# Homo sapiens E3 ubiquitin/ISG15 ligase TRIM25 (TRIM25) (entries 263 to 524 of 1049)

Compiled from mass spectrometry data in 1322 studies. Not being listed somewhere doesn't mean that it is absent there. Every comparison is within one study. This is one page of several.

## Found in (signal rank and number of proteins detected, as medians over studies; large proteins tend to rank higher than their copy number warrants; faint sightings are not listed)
liver spheroids  #780 of 3600 (2 studies, 650 to 910)
COR-L24 cells  #1200 of 8500 (1 study)
hCMEC/D3 cells  #960 of 5500 (2 studies, 850 to 1100)
RD cells (Homo sapiens with Enterovirus A71)  #660 of 2600 (1 study)
HL-60 cells  #880 of 4600 (6 studies, 570 to 1100)
RCC4 cells  #1000 of 6300 (1 study)
EBC-1 cells  #1100 of 7100 (1 study)
SK-MEL-147 cells  #1200 of 8000 (1 study)
CD4+CCR6+ T cells  #920 of 5000 (1 study)
92-1 cells  #710 of 2900 (1 study)
MOLM-13 cells  #910 of 4800 (4 studies, 600 to 1200)
NUGC cells  #620 of 2200 (1 study)
Caki-2 cells  #750 of 3300 (1 study)
SUIT-2 cells  #630 of 2300 (2 studies, 540 to 720)
U251 cells  #970 of 5400 (3 studies, 710 to 1300)
SEM cells  #1200 of 8100 (1 study)
HCA2 fibroblasts  #590 of 2000 (1 study)
KM12L4a cells  #990 of 5600 (1 study)
ALL-SIL cells  #760 of 3300 (1 study)
Huh1 cells  #1000 of 5900 (2 studies, 910 to 1100)
thymus  #740 of 3100 (1 study)
KM12C cells  #1100 of 6800 (1 study)
HAP1 cells  #1100 of 7000 (12 studies, middle half 690 to 1500)
SIG-M5 cells  #1000 of 5800 (1 study)
breast tumor  #860 of 4100 (7 studies, 660 to 2100)
iPSC-derived microglia  #920 of 4800 (4 studies, 790 to 1400)
TT cells  #1200 of 8100 (1 study)
MCF10A cells  #900 of 4500 (10 studies, middle half 690 to 1200)
Caki-1 cells  #640 of 2300 (2 studies, 570 to 720)
C1R cells  #640 of 2200 (1 study)
head and neck squamous cell carcinoma tumor  #1300 of 9200 (1 study)
NCI-H838 cells  #760 of 3100 (1 study)
Panc-1 cells  #1000 of 5600 (8 studies, middle half 680 to 1600)
UT-7 cells  #1000 of 5900 (1 study)
ovarian carcinoma  #900 of 4400 (1 study)
U-87 MG cells  #980 of 5200 (4 studies, 770 to 1300)
HCC1937 cells  #870 of 4100 (1 study)
LNCaP cells  #960 of 5000 (8 studies, middle half 730 to 1200)
acute myeloid leukemia cells  #900 of 4300 (1 study)
astrocytes (Homo sapiens with Severe acute respiratory syndrome coronavirus 2)  #1000 of 5600 (1 study)
P12-ICHIKAWA cells  #790 of 3300 (1 study)
Hs 766T cells  #670 of 2400 (2 studies, 610 to 740)
lung adenocarcinoma cells  #1200 of 7100 (2 studies, 990 to 1300)
Capan-2 cells  #680 of 2400 (3 studies, 670 to 810)
BT40 cells  #940 of 4600 (1 study)
293T cells  #1200 of 7600 (1 study)
THP-1 macrophages  #960 of 4800 (9 studies, middle half 800 to 1200)
Huh7 cells (Homo sapiens with SARS coronavirus)  #1100 of 6500 (1 study)
WM-266-4 cells  #690 of 2500 (1 study)
upper respiratory tract swabs (Homo sapiens with Severe acute respiratory syndrome coronavirus 2)  #480 of 1200 (1 study)
MD55A3 cells  #1200 of 7700 (1 study)
craniopharyngioma  #840 of 3600 (1 study)
tumor  #1100 of 6200 (1 study)
HPAC cells  #680 of 2400 (3 studies, 550 to 790)
myospheres  #700 of 2500 (1 study)
proximal tubular epithelial cells  #1100 of 6400 (1 study)
293T cells (Homo sapiens with Severe acute respiratory syndrome coronavirus 2)  #1200 of 7600 (1 study)
fibroblasts (Homo sapiens with Murine respirovirus)  #1200 of 7300 (1 study)
skin fibroblasts  #900 of 4100 (9 studies, middle half 700 to 960)
jejunal enterocytes  #1100 of 6200 (1 study)
ABC-1 cells  #810 of 3300 (1 study)
MOLT-4 cells  #1100 of 5600 (2 studies, 960 to 1200)
bone marrow mesenchymal stromal cells  #980 of 4800 (2 studies, 780 to 1200)
HBEC3-KT cells  #960 of 4600 (1 study)
bronchial epithelial cells  #860 of 3700 (3 studies, 760 to 1100)
mesangial cells  #1200 of 6800 (1 study)
peripheral blood leukemia cells  #1100 of 5600 (3 studies, 890 to 1100)
HPDE cells  #710 of 2500 (1 study)
liver endothelial cells  #1300 of 8400 (1 study)
RD cells  #1300 of 7700 (2 studies, 980 to 1500)
MKL-1 cells (Homo sapiens with Merkel cell polyomavirus)  #900 of 3900 (1 study)
BJ-5ta cells  #1100 of 6400 (1 study)
pancreatic cancer cells  #1100 of 6300 (3 studies, 630 to 1600)
PEER cells  #840 of 3400 (1 study)
SaOS-2 cells  #1100 of 5400 (2 studies, 520 to 1600)
RKO cells  #1000 of 5200 (9 studies, middle half 950 to 1100)
CCRF-CEM cells  #870 of 3600 (1 study)
BT-549 cells  #1100 of 5900 (4 studies, 380 to 1700)
Huh7 cells (Homo sapiens with Severe acute respiratory syndrome coronavirus 2)  #1100 of 5900 (2 studies, 550 to 1700)
low-density neutrophils  #830 of 3200 (1 study)
DLD-1 cells  #900 of 3800 (9 studies, middle half 760 to 950)
HepAD38 cells  #960 of 4400 (1 study)
QBI-293 cells  #1200 of 7000 (1 study)
glioblastoma stem cells  #860 of 3400 (1 study)
U937 cells  #1100 of 5400 (6 studies, 720 to 1300)
RPTEC/TERT1 cells  #850 of 3300 (2 studies, 720 to 980)
intestinal organoid monolayers (Homo sapiens with microbial community)  #1200 of 6300 (1 study)
anterior lens capsule  #1100 of 5500 (1 study)
KURAMOCHI cells  #1100 of 5100 (1 study)
H4 neuroglioma cells  #870 of 3500 (1 study)
U2OS cells  #1000 of 4800 (20 studies, middle half 800 to 1200)
brown adipocytes  #820 of 3100 (1 study)
placental villi (Homo sapiens with Zika virus)  #840 of 3200 (1 study)
glioblastoma cells  #1000 of 5000 (6 studies, 740 to 1900)
LN-229 cells  #660 of 2000 (2 studies, 620 to 700)
AC16 cells (Homo sapiens with Severe acute respiratory syndrome coronavirus 2)  #980 of 4400 (1 study)
colon goblet cells  #1200 of 6800 (1 study)
pancreatic tumor epithelium  #840 of 3200 (1 study)
pancreatic neuroendocrine neoplasm  #1300 of 7000 (1 study)
monocytes  #810 of 2900 (4 studies, 440 to 1100)
JSQ-3 cells  #860 of 3300 (1 study)
pancreas  #900 of 3600 (6 studies, 740 to 1700)
monocyte-derived macrophages  #940 of 3900 (10 studies, middle half 580 to 1200)
KGN cells  #970 of 4100 (3 studies, 900 to 990)
T-ALL cells  #1000 of 4800 (2 studies, 650 to 1400)
tonsil  #1100 of 5000 (1 study)
KARPAS-45 cells  #880 of 3400 (1 study)
Caco-2 cells  #1100 of 4900 (6 studies, 820 to 2600)
umbilical vein endothelial cells  #980 of 4100 (6 studies, 600 to 1800)
spleen  #870 of 3200 (1 study)
monocyte-derived dendritic cells  #700 of 2100 (1 study)
HK-2 cells (Homo sapiens with Severe acute respiratory syndrome coronavirus 2)  #1000 of 4300 (1 study)
retinal pigment epithelium  #1300 of 7100 (1 study)
peripheral blood mononuclear cells  #1200 of 5900 (5 studies, 660 to 2000)
breast  #1000 of 4200 (4 studies, 830 to 2100)
A549 cells (Homo sapiens with Human adenovirus C serotype 5)  #1200 of 5600 (1 study)
HepG2 cells  #1200 of 6000 (20 studies, middle half 1000 to 1300)
ERα-CALUX cells  #1100 of 4700 (1 study)
intermediate monocytes  #990 of 4100 (1 study)
LOUCY cells  #940 of 3600 (1 study)
coronary artery smooth muscle cells  #960 of 3800 (1 study)
cholangiocytes  #1300 of 7500 (1 study)
22Rv1 cells  #1200 of 5600 (6 studies, 560 to 3100)
placental villi  #890 of 3200 (1 study)
memory T cells  #1200 of 5500 (1 study)
VM-Cub-1 cells  #770 of 2400 (1 study)
UPMD2 cells  #890 of 3200 (1 study)
A673 cells  #1200 of 5900 (2 studies, 970 to 1500)
foreskin fibroblasts  #860 of 3000 (3 studies, 810 to 1700)
intrahepatic cholangiocarcinoma cell lines  #820 of 2700 (1 study)
SK-N-BE(2) cells  #1300 of 6600 (2 studies, 1100 to 1500)
RPE1 cells  #880 of 3000 (5 studies, 600 to 1500)
Flp-In T-REx 293 cells  #1400 of 8300 (1 study)
astrocytes (Homo sapiens with Human immunodeficiency virus 1 with Severe acute respiratory syndrome coronavirus 2)  #1200 of 5600 (1 study)
bladder cancer cell lines  #1100 of 4900 (1 study)
iPSC-derived myoblasts  #1200 of 5700 (1 study)
differentiated neural progenitor cells  #1200 of 5900 (1 study)
MKN45 cells  #790 of 2400 (1 study)
AMO-1 cells  #1000 of 3900 (2 studies, 740 to 1300)
mobilized peripheral blood CD34+ cells  #1500 of 8300 (1 study)
RERF-LC-KJ cells  #920 of 3300 (1 study)
SUIT-2.028 cells  #670 of 1700 (1 study)
Patu-T cells  #840 of 2800 (1 study)
B-ALL cells  #690 of 1800 (1 study)
colon  #1100 of 4400 (7 studies, 790 to 1900)
leukemic stem/progenitor cells  #1400 of 7800 (1 study)
T-REx-293 cells  #1400 of 7100 (2 studies, 800 to 1900)
H1688 cells  #760 of 2200 (1 study)
SK-N-BE(2) cells (Homo sapiens with Human alphaherpesvirus 3)  #1200 of 5600 (1 study)
LS174T cells  #1100 of 4700 (2 studies, 850 to 1400)
honeycomb cyst airway  #970 of 3500 (1 study)
WM239A cells  #1400 of 7200 (1 study)
pancreatic tumor  #1200 of 5100 (4 studies, 700 to 1600)
SNU-387 cells  #1300 of 6300 (2 studies, 1200 to 1400)
Flp-In 293 cells  #1400 of 7700 (1 study)
PANC-1 and stellate cell co-culture  #770 of 2200 (1 study)
trophectoderm stem cells  #900 of 3000 (1 study)
exocrine pancreas  #1300 of 5800 (2 studies, 900 to 1600)
glioma stem cells  #1400 of 7000 (3 studies, 1000 to 1800)
K562 cells  #1300 of 5900 (24 studies, middle half 990 to 1600)
fibroblasts  #1300 of 5700 (6 studies, 420 to 1800)
lung microvascular endothelial cells  #1100 of 4600 (1 study)
KM12SM cells  #1400 of 6700 (1 study)
HEK293 Flp-In cells  #1500 of 8400 (1 study)
OVSAHO cells  #1200 of 5000 (1 study)
bone marrow plasma cells  #1200 of 4900 (2 studies, 1100 to 1300)
dermal fibroblasts  #1200 of 5300 (10 studies, middle half 800 to 1300)
meningioma  #550 of 1100 (1 study)
Huh7 cells (Homo sapiens with MERS coronavirus)  #1400 of 6900 (1 study)
esophagus  #980 of 3400 (5 studies, 520 to 1200)
BEAS-2B cells  #1200 of 5100 (2 studies, 980 to 1400)
iPSC-derived macrophages  #1100 of 4500 (4 studies, 1000 to 1800)
lung  #980 of 3400 (9 studies, middle half 980 to 1400)
H1792 cells  #910 of 2900 (1 study)
HPB-ALL cells  #970 of 3200 (1 study)
HEL92.1.7 cells  #1300 of 5800 (1 study)
neutrophils  #940 of 3100 (4 studies, 590 to 1400)
peripheral blood AML blasts  #1300 of 5500 (1 study)
skin tumor  #1400 of 6500 (1 study)
H1975 cells  #940 of 3000 (1 study)
HSB-2 cells  #1000 of 3300 (1 study)
CHME3 cells  #1100 of 3800 (1 study)
lung tumor  #1200 of 4700 (5 studies, 580 to 2000)
HEK293 cells  #1300 of 5900 (45 studies, middle half 940 to 1700)
HFE145 cells  #850 of 2400 (1 study)
SK-MEL-28 cells  #1400 of 7000 (2 studies, 840 to 2100)
ileum  #1000 of 3500 (1 study)
liver  #1200 of 4700 (21 studies, middle half 1000 to 1600)
OPM-2 cells  #1600 of 8100 (1 study)
Jurkat cells  #1400 of 6200 (17 studies, middle half 1100 to 1600)
A375R cells  #1300 of 5600 (1 study)
mitral valve  #950 of 3000 (1 study)
pancreatic ductal adenocarcinoma cells  #660 of 1400 (1 study)
NB1 cells  #1600 of 8300 (2 studies, 1400 to 1800)
LX-2 cells  #1500 of 7300 (2 studies, 1400 to 1600)
triple-negative breast cancer cells  #840 of 2300 (1 study)
epidermis  #760 of 1900 (1 study)
iPSC-derived astrocytes  #1500 of 6800 (4 studies, 1200 to 1900)
pancreatic islets  #1200 of 4700 (3 studies, 1100 to 2700)
blood neutrophils  #1100 of 3500 (10 studies, middle half 870 to 1400)
differentiated neurons  #1000 of 3200 (1 study)
nasal mucosa  #1100 of 4000 (1 study)
C-28/I2 cells  #1100 of 3800 (1 study)
colorectal tumor  #1100 of 4000 (5 studies, 740 to 1600)
adipocytes  #1100 of 3700 (2 studies, 570 to 1600)
H460 cells  #1200 of 4800 (2 studies, 1100 to 1400)
prostate cancer cells  #1200 of 4500 (4 studies, 520 to 1900)
HFF-1 cells  #1200 of 4700 (4 studies, 1000 to 1800)
HGEK-16 gingival keratinocytes (Homo sapiens with Aggregatibacter actinomycetemcomitans)  #1000 of 3300 (1 study)
A2780 cells  #1400 of 6100 (4 studies, 1100 to 1800)
SiHa cells (Homo sapiens with Human papillomavirus type 16)  #1100 of 3900 (1 study)
HEK293A cells  #1200 of 4400 (1 study)
A549-ACE2 cells (Homo sapiens with Severe acute respiratory syndrome-related coronavirus)  #1400 of 5700 (1 study)
MUTZ-3 cells  #1200 of 4200 (1 study)
exocrine pancreas parenchyma  #900 of 2500 (1 study)
Burkitt lymphoma tumor  #1300 of 4900 (1 study)
skin  #1100 of 3400 (9 studies, middle half 930 to 1200)
monocyte-derived mature dendritic cells  #1100 of 3900 (1 study)
OCI cells  #990 of 2900 (1 study)
HGEK-16 gingival keratinocytes  #1000 of 3100 (1 study)
mature monocyte-derived dendritic cells  #1100 of 3800 (1 study)
platelets  #1100 of 3500 (5 studies, 860 to 1900)
HGEK-16 gingival keratinocytes (Homo sapiens with Aggregatibacter aphrophilus)  #1100 of 3300 (1 study)
SK-BR-3 cells  #1400 of 5600 (3 studies, 770 to 1700)
CD4+ T cells  #1300 of 5200 (4 studies, 1200 to 2800)
MEG-01 cells  #1600 of 7300 (2 studies, 1400 to 1800)
jejunal mucosa  #1500 of 6400 (1 study)
Huh7 cells  #1600 of 7300 (10 studies, middle half 1500 to 1800)
A549-ACE2 cells  #1400 of 5700 (3 studies, 1000 to 1700)
RMG-1 cells  #960 of 2500 (1 study)
midbrain organoids  #1500 of 6300 (1 study)
pancreatic duct-like organoids  #1400 of 5200 (2 studies, 1300 to 1400)
CaOV3 cells  #1400 of 5000 (1 study)
jejunal enteroids  #1600 of 6700 (1 study)
lentoid bodies  #1800 of 8700 (1 study)
mature monocyte-derived dendritic cells (Homo sapiens with human herpesvirus 1)  #1200 of 3800 (1 study)
SF188 cells  #1000 of 2800 (1 study)
right atrium  #1400 of 5200 (2 studies, 1300 to 1500)
liver metastasis  #1600 of 7000 (1 study)
LPS141 cells  #1600 of 6600 (1 study)
podocytes  #1000 of 2700 (2 studies, 970 to 1000)
A1847 cells  #1300 of 4400 (1 study)
keratinocytes  #1200 of 4100 (6 studies, 180 to 1700)
KBM-7 cells  #1700 of 7500 (1 study)
monocyte-derived mature dendritic cells (Homo sapiens with Human alphaherpesvirus 1)  #1200 of 3900 (1 study)
mature monocyte-derived dendritic cells (Homo sapiens with human herpesvirus 2)  #1200 of 3800 (1 study)
T cells  #1200 of 4000 (5 studies, 910 to 1700)
circulating osteoprogenitor cells  #1000 of 2900 (1 study)
SU-DIPGXIII cells  #1000 of 2600 (1 study)
air-liquid interface bronchial epithelial cultures (Homo sapiens with Rhinovirus C)  #860 of 1900 (1 study)
CD8+ CAR-T cells  #1600 of 6400 (1 study)
hematopoietic stem cells  #1200 of 3500 (1 study)
WaGa cells (Homo sapiens with Merkel cell polyomavirus)  #1300 of 4200 (1 study)
astrocytes  #1300 of 4000 (3 studies, 940 to 1400)
A549-ACE2 cells (Homo sapiens with Severe acute respiratory syndrome coronavirus 2)  #1500 of 5700 (3 studies, 970 to 1600)
IGROV1 cells  #1400 of 5200 (1 study)
NUGC-4 cells  #960 of 2300 (1 study)
3D bone model  #1200 of 3300 (1 study)
AML cells  #1500 of 5800 (4 studies, 540 to 1900)
proximal colon  #790 of 1600 (1 study)
HFE cells  #820 of 1700 (1 study)
transplanted colon organoids  #1400 of 4700 (1 study)